== SDCBP Syndecan binding protein, Felis catus [A0A5F5XYV1] ==

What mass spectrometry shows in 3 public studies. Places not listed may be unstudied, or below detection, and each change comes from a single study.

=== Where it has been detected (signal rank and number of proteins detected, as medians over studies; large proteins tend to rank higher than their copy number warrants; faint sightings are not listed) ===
oocytes; rank 710 of 3200 (1 study)
brain; rank 710 of 1300 (1 study)
blood serum; rank 810 of 1600 (1 study)